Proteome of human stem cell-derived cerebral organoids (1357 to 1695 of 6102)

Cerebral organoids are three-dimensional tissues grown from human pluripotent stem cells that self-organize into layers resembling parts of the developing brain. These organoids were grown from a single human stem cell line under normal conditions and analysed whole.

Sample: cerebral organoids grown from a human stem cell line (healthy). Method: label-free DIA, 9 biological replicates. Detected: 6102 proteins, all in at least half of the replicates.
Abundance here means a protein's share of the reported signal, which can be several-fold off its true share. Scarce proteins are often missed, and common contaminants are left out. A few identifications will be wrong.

1357. LSM7	68 ppm
1358. TSPAN3	67 ppm
1359. SUOX	67 ppm
1360. CRACD	67 ppm
1361. ATP5PO	67 ppm
1362. CCAR1	67 ppm
1363. APOE	67 ppm
1364. CPT2	67 ppm
1365. HEBP2	67 ppm
1366. ATP1A3	67 ppm
1367. LRRC4B	67 ppm
1368. SEC16A	67 ppm
1369. SRRT	66 ppm
1370. BCKDHB	66 ppm
1371. POLR2B	66 ppm
1372. SNRNP200	66 ppm
1373. WASF3	66 ppm
1374. PITRM1	66 ppm
1375. EIF3J	66 ppm
1376. TPM2	66 ppm
1377. QTRT1	66 ppm
1378. TMLHE	66 ppm
1379. SH3GLB1	66 ppm
1380. MRC2	66 ppm
1381. P4HA2	66 ppm
1382. ACTBL2	66 ppm
1383. NCALD	66 ppm
1384. RNH1	66 ppm
1385. FN3KRP	66 ppm
1386. LSM3	66 ppm
1387. PPP3CA	66 ppm
1388. PURB	65 ppm
1389. CASK	65 ppm
1390. DAG1	65 ppm
1391. IRF2BPL	65 ppm
1392. SORBS2	65 ppm
1393. SART3	65 ppm
1394. CBX5	65 ppm
1395. TFRC	65 ppm
1396. IMPA1	65 ppm
1397. LAMA2	65 ppm
1398. CHL1	65 ppm
1399. ABI1	64 ppm
1400. KCTD12	64 ppm
1401. ATP1A1	64 ppm
1402. COL2A1	64 ppm
1403. DDX23	64 ppm
1404. NCSTN	64 ppm
1405. GLRX3	64 ppm
1406. SNRNP40	64 ppm
1407. SELENOH	64 ppm
1408. VBP1	63 ppm
1409. TERF2IP	63 ppm
1410. RAC1	63 ppm
1411. NEGR1	63 ppm
1412. GNAI1	63 ppm
1413. PNPT1	63 ppm
1414. SCRIB	63 ppm
1415. AP2A2	63 ppm
1416. MAP7	63 ppm
1417. RPS15A	63 ppm
1418. CLASP1	63 ppm
1419. CBR4	63 ppm
1420. CCAR2	63 ppm
1421. MCCC1	63 ppm
1422. TRAPPC3	63 ppm
1423. RBM12	63 ppm
1424. GPC1	63 ppm
1425. BROX	62 ppm
1426. EPN1	62 ppm
1427. GPM6B	62 ppm
1428. OPCML	62 ppm
1429. SNRPA1	62 ppm
1430. CTBP2	62 ppm
1431. GDA	62 ppm
1432. ANAPC4	62 ppm
1433. DDB2	62 ppm
1434. IGF2BP3	61 ppm
1435. RPL21	61 ppm
1436. CRTC1	61 ppm
1437. RBM26	61 ppm
1438. DECR1	61 ppm
1439. MYH7/MYH6	61 ppm
1440. PURA	61 ppm
1441. ARF3/ARF1	61 ppm
1442. SRP72	61 ppm
1443. FOXK1	61 ppm
1444. PDCD6	61 ppm
1445. BZW1	61 ppm
1446. ENPP2	61 ppm
1447. UFD1	61 ppm
1448. AIDA	61 ppm
1449. RALYL	61 ppm
1450. MME	61 ppm
1451. MYO6	60 ppm
1452. LIMA1	60 ppm
1453. ENGASE	60 ppm
1454. RELA	60 ppm
1455. SCARB2	60 ppm
1456. RAB5A	60 ppm
1457. PPM1A	60 ppm
1458. MOB4	60 ppm
1459. WDR20	60 ppm
1460. MATN2	59 ppm
1461. GCHFR	59 ppm
1462. RPA1	59 ppm
1463. LIN7C	59 ppm
1464. PDLIM1	59 ppm
1465. PKLR	59 ppm
1466. SNU13	59 ppm
1467. ABHD10	59 ppm
1468. DYNC1I1	59 ppm
1469. DNAJC13	59 ppm
1470. CNPY4	59 ppm
1471. TTC1	59 ppm
1472. EIF3A	59 ppm
1473. JMJD7	59 ppm
1474. NDUFV2	59 ppm
1475. RCN2	59 ppm
1476. WASL	58 ppm
1477. ALKBH5	58 ppm
1478. C1QBP	58 ppm
1479. IGFBP2	58 ppm
1480. ZC3H15	58 ppm
1481. DLGAP4	58 ppm
1482. RPS18	58 ppm
1483. NUDT9	58 ppm
1484. BPHL	58 ppm
1485. PYM1	58 ppm
1486. MOCS1	58 ppm
1487. SBDS	58 ppm
1488. JUND	58 ppm
1489. PCNP	57 ppm
1490. STAMBP	57 ppm
1491. PQBP1	57 ppm
1492. AAMP	57 ppm
1493. NUP37	57 ppm
1494. TRIR	57 ppm
1495. DR1	57 ppm
1496. EIF2S2	57 ppm
1497. ACAD9	57 ppm
1498. NRDC	56 ppm
1499. ATP1A2	56 ppm
1500. COPS2	56 ppm
1501. DAZAP1	56 ppm
1502. LPCAT1	56 ppm
1503. EIF4G1	56 ppm
1504. NOP56	56 ppm
1505. PLCB3	56 ppm
1506. RPP38	56 ppm
1507. VAPA	56 ppm
1508. IWS1	56 ppm
1509. STRN	56 ppm
1510. ISOC2	56 ppm
1511. NQO1	56 ppm
1512. LANCL2	56 ppm
1513. GGCT	55 ppm
1514. CAND1	55 ppm
1515. CHID1	55 ppm
1516. FAM98B	55 ppm
1517. VASP	55 ppm
1518. TNR	55 ppm
1519. USP14	55 ppm
1520. SORBS3	55 ppm
1521. CFDP1	55 ppm
1522. POLR2A	55 ppm
1523. RBM39	55 ppm
1524. FBXW9	55 ppm
1525. LY6H	55 ppm
1526. DHRS4	55 ppm
1527. ACOT1	55 ppm
1528. NLGN3	54 ppm
1529. CYB5R3	54 ppm
1530. SNRPB2	54 ppm
1531. FABP4	54 ppm
1532. PLS3	54 ppm
1533. GSPT1	54 ppm
1534. SEPSECS	54 ppm
1535. GGPS1	54 ppm
1536. JPT2	54 ppm
1537. RAB35	54 ppm
1538. IRGQ	54 ppm
1539. CPQ	54 ppm
1540. PRKAR1A	54 ppm
1541. SNX1	54 ppm
1542. CD2AP	54 ppm
1543. OSBP	54 ppm
1544. SNAP91	54 ppm
1545. CRTAC1	54 ppm
1546. NFASC	54 ppm
1547. UBFD1	54 ppm
1548. MICAL3	54 ppm
1549. DFFA	53 ppm
1550. OTX2	53 ppm
1551. USP8	53 ppm
1552. SRM	53 ppm
1553. SNRPF	53 ppm
1554. EPM2AIP1	53 ppm
1555. ELOC	53 ppm
1556. APC	53 ppm
1557. IDS	53 ppm
1558. RNF25	53 ppm
1559. USP39	53 ppm
1560. NCK2	53 ppm
1561. ARSK	52 ppm
1562. NPLOC4	52 ppm
1563. WDR37	52 ppm
1564. RBM10	52 ppm
1565. SF3B4	52 ppm
1566. CAPNS1	52 ppm
1567. CHMP1A	52 ppm
1568. RPL27A	52 ppm
1569. TENM2	52 ppm
1570. PACSIN2	52 ppm
1571. USP11	52 ppm
1572. RAB18	52 ppm
1573. MRE11	52 ppm
1574. TJP1	52 ppm
1575. CREB1	52 ppm
1576. LYPLA1	52 ppm
1577. DCTPP1	52 ppm
1578. KLC2	52 ppm
1579. MECR	52 ppm
1580. PGRMC1	52 ppm
1581. SARDH	52 ppm
1582. DPP9	51 ppm
1583. GLS	51 ppm
1584. AARSD1	51 ppm
1585. SEPTIN4	51 ppm
1586. KPNB1	51 ppm
1587. CHMP2B	51 ppm
1588. AGFG1	51 ppm
1589. PRNP	51 ppm
1590. ATAT1	51 ppm
1591. PNN	51 ppm
1592. TRIM36	51 ppm
1593. DNASE2	51 ppm
1594. HDDC2	51 ppm
1595. GNG2	51 ppm
1596. PTGR3	51 ppm
1597. CSRP2	51 ppm
1598. CYTH3/CYTH1/CYTH2	51 ppm
1599. CTBS	51 ppm
1600. CROCC	51 ppm
1601. PDLIM4	51 ppm
1602. CHMP1B	51 ppm
1603. TOM1	51 ppm
1604. ARPC1B	51 ppm
1605. GCA	51 ppm
1606. SNX2	51 ppm
1607. BRD3	51 ppm
1608. GTF2I	51 ppm
1609. BBOX1	51 ppm
1610. PTGFRN	51 ppm
1611. HMG20A	51 ppm
1612. EIF3D	51 ppm
1613. AMDHD2	50 ppm
1614. YBX2	50 ppm
1615. PPP6C	50 ppm
1616. TTN	50 ppm
1617. SMYD5	50 ppm
1618. OSBPL9	50 ppm
1619. PTPA	50 ppm
1620. CPSF1	50 ppm
1621. ILKAP	50 ppm
1622. USP7	50 ppm
1623. CTNND2	50 ppm
1624. MFAP1	50 ppm
1625. TXLNA	50 ppm
1626. NOVA1	50 ppm
1627. VPS4A	49 ppm
1628. LTBP4	49 ppm
1629. CKAP4	49 ppm
1630. STUB1	49 ppm
1631. LUC7L3	49 ppm
1632. GSTZ1	49 ppm
1633. PIP4K2A/PIP4K2B	49 ppm
1634. MANF	49 ppm
1635. CHLSN	49 ppm
1636. PIP4K2B	49 ppm
1637. HTATSF1	49 ppm
1638. RAB2A	49 ppm
1639. UBQLN1	49 ppm
1640. FEN1	49 ppm
1641. DNAJB1	49 ppm
1642. F8A1	49 ppm
1643. TINAGL1	49 ppm
1644. SNW1	49 ppm
1645. HSDL2	49 ppm
1646. LIN7A	49 ppm
1647. COLEC12	49 ppm
1648. KDM5C	49 ppm
1649. MYBPC1	48 ppm
1650. NUDCD1	48 ppm
1651. SORBS1	48 ppm
1652. UBE2O	48 ppm
1653. POGLUT3	48 ppm
1654. DLAT	48 ppm
1655. RPL23	48 ppm
1656. VAV2	48 ppm
1657. MACROD2	48 ppm
1658. SLIRP	48 ppm
1659. TOM1L2	48 ppm
1660. SLC44A2	48 ppm
1661. HDHD5	48 ppm
1662. ARPIN	48 ppm
1663. NT5DC3	48 ppm
1664. HKDC1	47 ppm
1665. AMT	47 ppm
1666. WIPF2	47 ppm
1667. BOLA2	47 ppm
1668. DYNC1LI2	47 ppm
1669. EIF4E	47 ppm
1670. EDC4	47 ppm
1671. TOMM34	47 ppm
1672. EIF2AK2	47 ppm
1673. DDX46	47 ppm
1674. WFIKKN2	47 ppm
1675. PLCD3	47 ppm
1676. ABI3BP	47 ppm
1677. FASN	47 ppm
1678. YAP1	47 ppm
1679. EML4	47 ppm
1680. IGF2BP2	47 ppm
1681. DRAP1	47 ppm
1682. DERA	47 ppm
1683. IFT27	47 ppm
1684. TSN	47 ppm
1685. SURF1	46 ppm
1686. ABRAXAS2	46 ppm
1687. ATP5MG	46 ppm
1688. SPAG9	46 ppm
1689. RALA/RALB	46 ppm
1690. OLFM1	46 ppm
1691. NFATC4	46 ppm
1692. PPP4C	46 ppm
1693. RPL10	46 ppm
1694. SLC6A11	46 ppm
1695. GUK1	46 ppm